I79_001345, Peptidylprolyl isomerase, Cricetulus griseus

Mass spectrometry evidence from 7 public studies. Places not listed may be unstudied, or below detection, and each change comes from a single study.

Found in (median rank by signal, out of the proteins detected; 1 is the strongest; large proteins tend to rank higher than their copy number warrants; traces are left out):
CHO-K1 cells	no. 170 of 3000 (5 studies, 98 to 290)
CHO-K1GS cells	no. 450 of 4700 (1 study)
CHO cells	no. 270 of 1100 (1 study)

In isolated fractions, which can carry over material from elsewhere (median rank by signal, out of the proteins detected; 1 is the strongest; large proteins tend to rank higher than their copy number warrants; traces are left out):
CHO cells, subcellular fractions pooled	no. 340 of 4600 (1 study)